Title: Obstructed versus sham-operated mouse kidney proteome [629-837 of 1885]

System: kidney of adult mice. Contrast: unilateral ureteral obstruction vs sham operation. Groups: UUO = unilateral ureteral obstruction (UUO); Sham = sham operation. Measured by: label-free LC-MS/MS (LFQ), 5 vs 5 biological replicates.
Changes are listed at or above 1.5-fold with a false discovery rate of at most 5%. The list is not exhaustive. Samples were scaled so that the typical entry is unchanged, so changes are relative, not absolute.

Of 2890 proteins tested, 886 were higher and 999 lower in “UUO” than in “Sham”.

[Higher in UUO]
{"gene name": "Rap1gds1", "accession": "E9Q912", "name": "Rap1 GTPase-GDP dissociation stimulator 1", "fold": "6.7x"}
{"gene name": "Saa4", "accession": "P31532", "name": "Serum amyloid A-4 protein", "fold": "6.7x"}
{"gene name": "Dcps", "accession": "Q9DAR7", "name": "m7GpppX diphosphatase", "fold": "6.6x"}
{"gene name": "Ppp3ca", "accession": "P63328", "name": "Protein phosphatase 3 catalytic subunit alpha", "fold": "6.5x"}
{"gene name": "Thrap3", "accession": "Q569Z6", "name": "Thyroid hormone receptor-associated protein 3", "fold": "6.5x"}
{"gene name": "Epb41l2", "accession": "O70318", "name": "Band 4.1-like protein 2", "fold": "6.5x"}
{"gene name": "Arhgef2", "accession": "Q60875", "name": "Rho guanine nucleotide exchange factor 2", "fold": "6.4x"}
{"gene name": "Hnrnpr", "accession": "Q8VHM5", "name": "Heterogeneous nuclear ribonucleoprotein Q", "fold": "6.4x"}
{"gene name": "U2af1/U2af1l4", "accession": "Q9D883", "name": "Splicing factor U2AF 35 kDa subunit", "fold": "6.4x"}
{"gene name": "Uggt1", "accession": "Q6P5E4", "name": "UDP-glucose:glycoprotein glucosyltransferase 1", "fold": "6.4x"}
{"gene name": "Nop58", "accession": "Q6DFW4", "name": "Nucleolar protein 58", "fold": "6.4x"}
{"gene name": "Flot1", "accession": "O08917", "name": "Flotillin-1", "fold": "6.3x"}
{"gene name": "Sart3", "accession": "Q9JLI8", "name": "Spliceosome associated factor 3, U4/U6 recycling protein", "fold": "6.2x"}
{"gene name": "Map2k1", "accession": "P31938", "name": "Dual specificity mitogen-activated protein kinase kinase 1", "fold": "6.2x"}
{"gene name": "Rbm14", "accession": "Q8C2Q3", "name": "RNA-binding protein 14", "fold": "6.1x"}
{"gene name": "Flna", "accession": "Q8BTM8", "name": "Filamin-A", "fold": "6.1x"}
{"gene name": "Apoe", "accession": "P08226", "name": "Apolipoprotein E", "fold": "6.1x"}
{"gene name": "Tmpo", "accession": "Q61029", "name": "Lamina-associated polypeptide 2, isoforms beta/delta/epsilon/gamma", "fold": "6.1x"}
{"gene name": "Tagln", "accession": "P37804", "name": "Transgelin", "fold": "6.1x"}
{"gene name": "Rtn4", "accession": "Q99P72", "name": "Reticulon-4", "fold": "6x"}
{"gene name": "Hp", "accession": "Q61646", "name": "Haptoglobin", "fold": "6x"}
{"gene name": "Gda", "accession": "Q9R111", "name": "Guanine deaminase", "fold": "5.9x"}
{"gene name": "Ddah2", "accession": "Q99LD8", "name": "Putative hydrolase DDAH2", "fold": "5.9x"}
{"gene name": "Smarca5", "accession": "Q91ZW3", "name": "SWI/SNF-related matrix-associated actin-dependent regulator of chromatin subfamily A member 5", "fold": "5.9x"}
{"gene name": "Sfn", "accession": "O70456", "name": "14-3-3 protein sigma", "fold": "5.8x"}
{"gene name": "Lgals9", "accession": "O08573", "name": "Galectin-9", "fold": "5.8x"}
{"gene name": "Ptbp3", "accession": "Q8BHD7", "name": "Polypyrimidine tract-binding protein 3", "fold": "5.8x"}
{"gene name": "Ruvbl2", "accession": "Q9WTM5", "name": "RuvB-like 2", "fold": "5.8x"}
{"gene name": "Cfb", "accession": "P04186", "name": "Complement factor B", "fold": "5.7x"}
{"gene name": "Myh11", "accession": "A0A338P6K2", "name": "Myosin-11", "fold": "5.7x"}
{"gene name": "S100a10", "accession": "P08207", "name": "Protein S100-A10", "fold": "5.7x"}
{"gene name": "Ube2i", "accession": "P63280", "name": "SUMO-conjugating enzyme UBC9", "fold": "5.6x"}
{"gene name": "Vwa5a", "accession": "Q99KC8", "name": "von Willebrand factor A domain-containing protein 5A", "fold": "5.6x"}
{"gene name": "Icam1", "accession": "P13597", "name": "Intercellular adhesion molecule 1", "fold": "5.6x"}
{"gene name": "Sae1", "accession": "Q9R1T2", "name": "SUMO-activating enzyme subunit 1", "fold": "5.6x"}
{"gene name": "Ctsd", "accession": "P18242", "name": "Cathepsin D", "fold": "5.5x"}
{"gene name": "Cp", "accession": "G3X9T8", "name": "Ceruloplasmin", "fold": "5.5x"}
{"gene name": "C9", "accession": "P06683", "name": "Complement component C9", "fold": "5.4x"}
{"gene name": "Actn1", "accession": "Q7TPR4", "name": "Alpha-actinin-1", "fold": "5.4x"}
{"gene name": "Arhgef7", "accession": "Q9ES28", "name": "Rho guanine nucleotide exchange factor 7", "fold": "5.4x"}
{"gene name": "Col15a1", "accession": "O35206", "name": "Collagen alpha-1(XV) chain", "fold": "5.4x"}
{"gene name": "Hdac1", "accession": "O09106", "name": "Histone deacetylase 1", "fold": "5.4x"}
{"gene name": "Tpm4", "accession": "Q6IRU2", "name": "Tropomyosin alpha-4 chain", "fold": "5.4x"}
{"gene name": "Ermp1", "accession": "Q3UVK0", "name": "Endoplasmic reticulum metallopeptidase 1", "fold": "5.3x"}
{"gene name": "Ipo9", "accession": "Q91YE6", "name": "Importin-9", "fold": "5.3x"}
{"gene name": "Nans", "accession": "Q99J77", "name": "N-acetylneuraminate-9-phosphate synthase", "fold": "5.3x"}
{"gene name": "Plg", "accession": "P20918", "name": "Plasminogen", "fold": "5.2x"}
{"gene name": "S100a13", "accession": "P97352", "name": "Protein S100-A13", "fold": "5.2x"}
{"gene name": "Safb", "accession": "D3YXK2", "name": "Scaffold attachment factor B1", "fold": "5.1x"}
{"gene name": "Ptpn1", "accession": "P35821", "name": "Tyrosine-protein phosphatase non-receptor type 1", "fold": "5.1x"}
{"gene name": "Tmx3", "accession": "Q8BXZ1", "name": "Protein disulfide-isomerase TMX3", "fold": "5.1x"}
{"gene name": "Capns1", "accession": "O88456", "name": "Calpain small subunit 1", "fold": "5.1x"}
{"gene name": "Anxa6", "accession": "P14824", "name": "Annexin A6", "fold": "5.1x"}
{"gene name": "Ighg1", "accession": "A0A075B5P4", "name": "Immunoglobulin heavy constant gamma 1 (G1m marker)", "fold": "5x"}
{"gene name": "Sf3b2", "accession": "Q3UJB0", "name": "Splicing factor 3B subunit 2", "fold": "5x"}
{"gene name": "Tgfb1i1", "accession": "Q62219", "name": "Transforming growth factor beta-1-induced transcript 1 protein", "fold": "5x"}
{"gene name": "Capn1", "accession": "O35350", "name": "Calpain-1 catalytic subunit", "fold": "5x"}
{"gene name": "Stmn1/Stmn2", "accession": "P54227", "name": "Stathmin", "fold": "5x"}
{"gene name": "Dysf", "accession": "Q9ESD7", "name": "Dysferlin", "fold": "5x"}
{"gene name": "Isyna1", "accession": "Q9JHU9", "name": "Inositol-3-phosphate synthase 1", "fold": "5x"}
{"gene name": "Ktn1", "accession": "A0A087WQI3", "name": "Kinectin", "fold": "4.9x"}
{"gene name": "Nop56", "accession": "Q9D6Z1", "name": "Nucleolar protein 56", "fold": "4.9x"}
{"gene name": "H2-D1", "accession": "P01899", "name": "H-2 class I histocompatibility antigen, D-B alpha chain", "fold": "4.9x"}
{"gene name": "Lbr", "accession": "Q3U9G9", "name": "Delta(14)-sterol reductase LBR", "fold": "4.9x"}
{"gene name": "Sptlc2", "accession": "P97363", "name": "Serine palmitoyltransferase 2", "fold": "4.9x"}
{"gene name": "Rigi", "accession": "Q6Q899", "name": "Antiviral innate immune response receptor RIG-I", "fold": "4.8x"}
{"gene name": "Col4a4", "accession": "Q9QZR9", "name": "Collagen alpha-4(IV) chain", "fold": "4.8x"}
{"gene name": "Arpc1b", "accession": "Q9WV32", "name": "Actin-related protein 2/3 complex subunit 1B", "fold": "4.8x"}
{"gene name": "Cpne1", "accession": "Q8C166", "name": "Copine-1", "fold": "4.8x"}
{"gene name": "Igkc", "accession": "P01837", "name": "Immunoglobulin kappa constant", "fold": "4.8x"}
{"gene name": "Calu", "accession": "O35887", "name": "Calumenin", "fold": "4.7x"}
{"gene name": "Dbn1", "accession": "Q9QXS6", "name": "Drebrin", "fold": "4.7x"}
{"gene name": "Septin11", "accession": "Q8C1B7", "name": "Septin-11", "fold": "4.7x"}
{"gene name": "Raly", "accession": "Q64012", "name": "RNA-binding protein Raly", "fold": "4.6x"}
{"gene name": "Tnpo1", "accession": "Q8BFY9", "name": "Transportin-1", "fold": "4.6x"}
{"gene name": "Bcam", "accession": "Q9R069", "name": "Basal cell adhesion molecule", "fold": "4.6x"}
{"gene name": "Hnrnpll", "accession": "Q921F4", "name": "Heterogeneous nuclear ribonucleoprotein L-like", "fold": "4.5x"}
{"gene name": "Marcks", "accession": "P26645", "name": "Myristoylated alanine-rich C-kinase substrate", "fold": "4.5x"}
{"gene name": "Septin2", "accession": "P42208", "name": "Septin-2", "fold": "4.5x"}
{"gene name": "Gng5", "accession": "Q80SZ7", "name": "Guanine nucleotide-binding protein G(I)/G(S)/G(O) subunit gamma-5", "fold": "4.5x"}
{"gene name": "Anxa2", "accession": "P07356", "name": "Annexin A2", "fold": "4.4x"}
{"gene name": "Septin7", "accession": "O55131", "name": "Septin-7", "fold": "4.4x"}
{"gene name": "H1-5", "accession": "P43276", "name": "Histone H1.5", "fold": "4.4x"}
{"gene name": "Pds5b", "accession": "Q4VA53", "name": "Sister chromatid cohesion protein PDS5 homolog B", "fold": "4.3x"}
{"gene name": "Banf1", "accession": "O54962", "name": "Barrier-to-autointegration factor", "fold": "4.3x"}
{"gene name": "Khsrp", "accession": "Q3U0V1", "name": "Far upstream element-binding protein 2", "fold": "4.3x"}
{"gene name": "Tor1aip1", "accession": "Q921T2", "name": "Torsin-1A-interacting protein 1", "fold": "4.3x"}
{"gene name": "Top1", "accession": "Q04750", "name": "DNA topoisomerase 1", "fold": "4.3x"}
{"gene name": "Habp2", "accession": "Q8K0D2", "name": "Factor VII-activating protease", "fold": "4.2x"}
{"gene name": "Prcp", "accession": "Q7TMR0", "name": "Lysosomal Pro-X carboxypeptidase", "fold": "4.2x"}
{"gene name": "Acsf2", "accession": "Q8VCW8", "name": "Medium-chain acyl-CoA ligase ACSF2, mitochondrial", "fold": "4.2x"}
{"gene name": "Sub1", "accession": "P11031", "name": "Activated RNA polymerase II transcriptional coactivator p15", "fold": "4.2x"}
{"gene name": "Ccar2", "accession": "Q8VDP4", "name": "Cell cycle and apoptosis regulator protein 2", "fold": "4.2x"}
{"gene name": "Orm1", "accession": "Q60590", "name": "Alpha-1-acid glycoprotein 1", "fold": "4.2x"}
{"gene name": "Pabpn1", "accession": "Q8CCS6", "name": "Polyadenylate-binding protein 2", "fold": "4.2x"}
{"gene name": "Sumo3/Sumo2", "accession": "Q9Z172", "name": "Small ubiquitin-related modifier 3", "fold": "4.2x"}
{"gene name": "Arrb1", "accession": "Q8BWG8", "name": "Beta-arrestin-1", "fold": "4.2x"}
{"gene name": "Arl6ip5", "accession": "Q8R5J9", "name": "PRA1 family protein 3", "fold": "4.1x"}
{"gene name": "Tpm1", "accession": "F8WID5", "name": "Tropomyosin 1, alpha", "fold": "4.1x"}
{"gene name": "Col18a1", "accession": "P39061", "name": "Collagen alpha-1(XVIII) chain", "fold": "4.1x"}
{"gene name": "Cbx3", "accession": "P23198", "name": "Chromobox protein homolog 3", "fold": "4.1x"}
{"gene name": "Jup", "accession": "Q02257", "name": "Junction plakoglobin", "fold": "4.1x"}
{"gene name": "Lypla2", "accession": "Q9WTL7", "name": "Acyl-protein thioesterase 2", "fold": "4x"}
{"gene name": "Smu1", "accession": "Q3UKJ7", "name": "WD40 repeat-containing protein SMU1", "fold": "4x"}
{"gene name": "Scin", "accession": "Q60604", "name": "Scinderin", "fold": "4x"}

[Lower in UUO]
{"gene": "Clpx", "protein id": "Q9JHS4", "protein name": "ATP-dependent clpX-like chaperone, mitochondrial", "fold": "8.5x"}
{"gene": "Nmnat3", "protein id": "Q99JR6", "protein name": "Nicotinamide/nicotinic acid mononucleotide adenylyltransferase 3", "fold": "8.5x"}
{"gene": "Sord", "protein id": "Q64442", "protein name": "Sorbitol dehydrogenase", "fold": "8.5x"}
{"gene": "Acsm3", "protein id": "Q3UNX5", "protein name": "Acyl-coenzyme A synthetase ACSM3, mitochondrial", "fold": "8.4x"}
{"gene": "Ivd", "protein id": "Q9JHI5", "protein name": "Isovaleryl-CoA dehydrogenase, mitochondrial", "fold": "8.4x"}
{"gene": "Pcca", "protein id": "Q91ZA3", "protein name": "Propionyl-CoA carboxylase alpha chain, mitochondrial", "fold": "8.3x"}
{"gene": "Acsm2", "protein id": "Q8K0L3", "protein name": "Acyl-coenzyme A synthetase ACSM2, mitochondrial", "fold": "8.2x"}
{"gene": "Bphl", "protein id": "Q8R164", "protein name": "Serine hydrolase BPHL", "fold": "8x"}
{"gene": "Slc27a2", "protein id": "O35488", "protein name": "Long-chain fatty acid transport protein 2", "fold": "8x"}
{"gene": "Atp6v0a4", "protein id": "Q920R6", "protein name": "V-type proton ATPase 116 kDa subunit a 4", "fold": "8x"}
{"gene": "Eci2", "protein id": "Q9WUR2", "protein name": "Enoyl-CoA delta isomerase 2", "fold": "8x"}
{"gene": "Dhrs4", "protein id": "Q99LB2", "protein name": "Dehydrogenase/reductase SDR family member 4", "fold": "7.9x"}
{"gene": "Timm50", "protein id": "Q9D880", "protein name": "Mitochondrial import inner membrane translocase subunit TIM50", "fold": "7.9x"}
{"gene": "Macrod1", "protein id": "Q922B1", "protein name": "ADP-ribose glycohydrolase MACROD1", "fold": "7.9x"}
{"gene": "Fbp1", "protein id": "Q9QXD6", "protein name": "Fructose-1,6-bisphosphatase 1", "fold": "7.8x"}
{"gene": "Ptgr3", "protein id": "Q8BGC4", "protein name": "Prostaglandin reductase-3", "fold": "7.8x"}
{"gene": "Slc22a1", "protein id": "O08966", "protein name": "Solute carrier family 22 member 1", "fold": "7.8x"}
{"gene": "Timm44", "protein id": "O35857", "protein name": "Mitochondrial import inner membrane translocase subunit TIM44", "fold": "7.8x"}
{"gene": "Nudt19", "protein id": "P11930", "protein name": "Acyl-coenzyme A diphosphatase NUDT19", "fold": "7.7x"}
{"gene": "Tpk1", "protein id": "Q9R0M5", "protein name": "Thiamine pyrophosphokinase 1", "fold": "7.7x"}
{"gene": "Pdzk1ip1", "protein id": "Q9CQH0", "protein name": "PDZK1-interacting protein 1", "fold": "7.7x"}
{"gene": "Pafah2", "protein id": "Q8VDG7", "protein name": "Platelet-activating factor acetylhydrolase 2, cytoplasmic", "fold": "7.6x"}
{"gene": "Slc25a10", "protein id": "Q9QZD8", "protein name": "Mitochondrial dicarboxylate carrier", "fold": "7.6x"}
{"gene": "Gpd1", "protein id": "P13707", "protein name": "Glycerol-3-phosphate dehydrogenase [NAD(+)], cytoplasmic", "fold": "7.6x"}
{"gene": "Xylb", "protein id": "Q3TNA1", "protein name": "Xylulose kinase", "fold": "7.5x"}
{"gene": "Gk", "protein id": "Q64516", "protein name": "Glycerol kinase", "fold": "7.5x"}
{"gene": "Aldh4a1", "protein id": "Q8CHT0", "protein name": "Delta-1-pyrroline-5-carboxylate dehydrogenase, mitochondrial", "fold": "7.5x"}
{"gene": "Acnat1", "protein id": "A2AKK5", "protein name": "Acyl-coenzyme A amino acid N-acyltransferase 1", "fold": "7.5x"}
{"gene": "Hmgcs1", "protein id": "Q8JZK9", "protein name": "Hydroxymethylglutaryl-CoA synthase, cytoplasmic", "fold": "7.4x"}
{"gene": "Cox7a2l", "protein id": "Q61387", "protein name": "Cytochrome c oxidase subunit 7A2-like, mitochondrial", "fold": "7.4x"}
{"gene": "Echdc2", "protein id": "Q3TLP5", "protein name": "Enoyl-CoA hydratase domain-containing protein 2, mitochondrial", "fold": "7.3x"}
{"gene": "Scrn2", "protein id": "Q8VCA8", "protein name": "Secernin-2", "fold": "7.3x"}
{"gene": "Folr1", "protein id": "P35846", "protein name": "Folate receptor alpha", "fold": "7.3x"}
{"gene": "Mtx1", "protein id": "P47802", "protein name": "Metaxin-1", "fold": "7.3x"}
{"gene": "Atad3a", "protein id": "Q925I1", "protein name": "ATPase family AAA domain-containing protein 3A", "fold": "7.3x"}
{"gene": "Bdh2", "protein id": "Q8JZV9", "protein name": "Dehydrogenase/reductase SDR family member 6", "fold": "7.2x"}
{"gene": "Rhot1", "protein id": "Q8BG51", "protein name": "Mitochondrial Rho GTPase 1", "fold": "7.2x"}
{"gene": "Hibch", "protein id": "Q8QZS1", "protein name": "3-hydroxyisobutyryl-CoA hydrolase, mitochondrial", "fold": "7.2x"}
{"gene": "Entpd5", "protein id": "Q9WUZ9", "protein name": "Ectonucleoside triphosphate diphosphohydrolase 5", "fold": "7.1x"}
{"gene": "Keg1", "protein id": "Q9DCY0", "protein name": "Glycine N-acyltransferase-like protein Keg1", "fold": "7.1x"}
{"gene": "Ndufs6", "protein id": "P52503", "protein name": "NADH dehydrogenase [ubiquinone] iron-sulfur protein 6, mitochondrial", "fold": "7.1x"}
{"gene": "Akr1c21", "protein id": "Q91WR5", "protein name": "Aldo-keto reductase family 1 member C21", "fold": "7.1x"}
{"gene": "Tst", "protein id": "P52196", "protein name": "Thiosulfate sulfurtransferase", "fold": "7.1x"}
{"gene": "Timm9", "protein id": "Q9WV98", "protein name": "Mitochondrial import inner membrane translocase subunit Tim9", "fold": "7.1x"}
{"gene": "Rida", "protein id": "P52760", "protein name": "2-iminobutanoate/2-iminopropanoate deaminase", "fold": "7.1x"}
{"gene": "Sult1d1", "protein id": "Q3UZZ6", "protein name": "Sulfotransferase 1 family member D1", "fold": "7.1x"}
{"gene": "Nit1", "protein id": "Q8VDK1", "protein name": "Deaminated glutathione amidase", "fold": "7.1x"}
{"gene": "Aldh6a1", "protein id": "Q9EQ20", "protein name": "Methylmalonate-semialdehyde/malonate-semialdehyde dehydrogenase [acylating], mitochondrial", "fold": "7x"}
{"gene": "Arpc1a", "protein id": "Q9R0Q6", "protein name": "Actin-related protein 2/3 complex subunit 1A", "fold": "7x"}
{"gene": "Cbr4", "protein id": "Q91VT4", "protein name": "3-oxoacyl-[acyl-carrier-protein] reductase", "fold": "7x"}
{"gene": "Pmpca", "protein id": "Q9DC61", "protein name": "Mitochondrial-processing peptidase subunit alpha", "fold": "6.9x"}
{"gene": "Tsfm", "protein id": "Q9CZR8", "protein name": "Elongation factor Ts, mitochondrial", "fold": "6.9x"}
{"gene": "Hmgcl", "protein id": "P38060", "protein name": "Hydroxymethylglutaryl-CoA lyase, mitochondrial", "fold": "6.8x"}
{"gene": "Scp2", "protein id": "P32020", "protein name": "Sterol carrier protein 2", "fold": "6.8x"}
{"gene": "Tfam", "protein id": "P40630", "protein name": "Transcription factor A, mitochondrial", "fold": "6.8x"}
{"gene": "Acadm", "protein id": "P45952", "protein name": "Medium-chain specific acyl-CoA dehydrogenase, mitochondrial", "fold": "6.8x"}
{"gene": "Nipsnap1", "protein id": "O55125", "protein name": "Protein NipSnap homolog 1", "fold": "6.7x"}
{"gene": "Ank3", "protein id": "G5E8K5", "protein name": "Ankyrin-3", "fold": "6.7x"}
{"gene": "Nherf1", "protein id": "P70441", "protein name": "Na(+)/H(+) exchange regulatory cofactor NHE-RF1", "fold": "6.7x"}
{"gene": "Fxyd2", "protein id": "Q04646", "protein name": "Sodium/potassium-transporting ATPase subunit gamma", "fold": "6.7x"}
{"gene": "Ehhadh", "protein id": "Q9DBM2", "protein name": "Peroxisomal bifunctional enzyme", "fold": "6.7x"}
{"gene": "Ndufb8", "protein id": "Q9D6J5", "protein name": "NADH dehydrogenase [ubiquinone] 1 beta subcomplex subunit 8, mitochondrial", "fold": "6.7x"}
{"gene": "Bdh1", "protein id": "Q80XN0", "protein name": "D-beta-hydroxybutyrate dehydrogenase, mitochondrial", "fold": "6.7x"}
{"gene": "Cryzl2", "protein id": "Q3UNZ8", "protein name": "Quinone oxidoreductase-like protein 2", "fold": "6.6x"}
{"gene": "Hykk", "protein id": "Q5U5V2", "protein name": "Hydroxylysine kinase", "fold": "6.6x"}
{"gene": "Slc2a2", "protein id": "P14246", "protein name": "Solute carrier family 2, facilitated glucose transporter member 2", "fold": "6.6x"}
{"gene": "Acy3", "protein id": "Q91XE4", "protein name": "N-acyl-aromatic-L-amino acid amidohydrolase (carboxylate-forming)", "fold": "6.6x"}
{"gene": "Khk", "protein id": "P97328", "protein name": "Ketohexokinase", "fold": "6.4x"}
{"gene": "Pxmp2", "protein id": "P42925", "protein name": "Peroxisomal membrane protein 2", "fold": "6.4x"}
{"gene": "Golgb1", "protein id": "E9QAH1", "protein name": "Golgin B1", "fold": "6.4x"}
{"gene": "Cat", "protein id": "P24270", "protein name": "Catalase", "fold": "6.4x"}
{"gene": "Akr1a1", "protein id": "Q9JII6", "protein name": "Aldo-keto reductase family 1 member A1", "fold": "6.4x"}
{"gene": "Cd36", "protein id": "Q08857", "protein name": "Platelet glycoprotein 4", "fold": "6.4x"}
{"gene": "Asl", "protein id": "Q91YI0", "protein name": "Argininosuccinate lyase", "fold": "6.3x"}
{"gene": "Dap3", "protein id": "Q9ER88", "protein name": "Small ribosomal subunit protein mS29", "fold": "6.3x"}
{"gene": "Crat", "protein id": "P47934", "protein name": "Carnitine O-acetyltransferase", "fold": "6.3x"}
{"gene": "Cisd1", "protein id": "Q91WS0", "protein name": "CDGSH iron-sulfur domain-containing protein 1", "fold": "6.3x"}
{"gene": "Slc25a20", "protein id": "Q9Z2Z6", "protein name": "Mitochondrial carnitine/acylcarnitine carrier protein", "fold": "6.2x"}
{"gene": "Fahd1", "protein id": "Q8R0F8", "protein name": "Oxaloacetate tautomerase FAHD1, mitochondrial", "fold": "6.2x"}
{"gene": "Slc25a13", "protein id": "Q9QXX4", "protein name": "Electrogenic aspartate/glutamate antiporter SLC25A13, mitochondrial", "fold": "6.2x"}
{"gene": "Cpt2", "protein id": "P52825", "protein name": "Carnitine O-palmitoyltransferase 2, mitochondrial", "fold": "6.2x"}
{"gene": "Hibadh", "protein id": "Q99L13", "protein name": "3-hydroxyisobutyrate dehydrogenase, mitochondrial", "fold": "6.1x"}
{"gene": "Dbt", "protein id": "P53395", "protein name": "Lipoamide acyltransferase component of branched-chain alpha-keto acid dehydrogenase complex, mitochondrial", "fold": "6.1x"}
{"gene": "Hadh", "protein id": "Q61425", "protein name": "Hydroxyacyl-coenzyme A dehydrogenase, mitochondrial", "fold": "6.1x"}
{"gene": "Tpmt", "protein id": "O55060", "protein name": "Thiopurine S-methyltransferase", "fold": "6.1x"}
{"gene": "Grhpr", "protein id": "Q91Z53", "protein name": "Glyoxylate reductase/hydroxypyruvate reductase", "fold": "6.1x"}
{"gene": "Crot", "protein id": "Q9DC50", "protein name": "Peroxisomal carnitine O-octanoyltransferase", "fold": "6.1x"}
{"gene": "Ethe1", "protein id": "Q9DCM0", "protein name": "Persulfide dioxygenase ETHE1, mitochondrial", "fold": "6x"}
{"gene": "Mtnd1", "protein id": "P03888", "protein name": "NADH-ubiquinone oxidoreductase chain 1", "fold": "6x"}
{"gene": "Iyd", "protein id": "Q9DCX8", "protein name": "Iodotyrosine deiodinase 1", "fold": "6x"}
{"gene": "Vil1", "protein id": "Q62468", "protein name": "Villin-1", "fold": "6x"}
{"gene": "Hint2", "protein id": "Q9D0S9", "protein name": "Adenosine 5'-monophosphoramidase HINT2", "fold": "6x"}
{"gene": "Acad9", "protein id": "Q8JZN5", "protein name": "Complex I assembly factor ACAD9, mitochondrial", "fold": "6x"}
{"gene": "Pecr", "protein id": "Q99MZ7", "protein name": "Peroxisomal trans-2-enoyl-CoA reductase", "fold": "5.9x"}
{"gene": "Fah", "protein id": "P35505", "protein name": "Fumarylacetoacetase", "fold": "5.9x"}
{"gene": "Pdhx", "protein id": "Q8BKZ9", "protein name": "Pyruvate dehydrogenase protein X component, mitochondrial", "fold": "5.9x"}
{"gene": "Pcbd2", "protein id": "Q9CZL5", "protein name": "Pterin-4-alpha-carbinolamine dehydratase 2", "fold": "5.9x"}
{"gene": "Chpt1", "protein id": "Q8C025", "protein name": "Cholinephosphotransferase 1", "fold": "5.9x"}
{"gene": "Aldh7a1", "protein id": "Q9DBF1", "protein name": "Alpha-aminoadipic semialdehyde dehydrogenase", "fold": "5.8x"}
{"gene": "Tmem30a", "protein id": "Q8VEK0", "protein name": "Cell cycle control protein 50A", "fold": "5.8x"}
{"gene": "Atp1b1", "protein id": "P14094", "protein name": "Sodium/potassium-transporting ATPase subunit beta-1", "fold": "5.8x"}
{"gene": "Acat1", "protein id": "Q8QZT1", "protein name": "Acetyl-CoA acetyltransferase, mitochondrial", "fold": "5.8x"}
{"gene": "Hoga1", "protein id": "Q9DCU9", "protein name": "4-hydroxy-2-oxoglutarate aldolase, mitochondrial", "fold": "5.8x"}
{"gene": "Aldh3a2", "protein id": "P47740", "protein name": "Aldehyde dehydrogenase family 3 member A2", "fold": "5.8x"}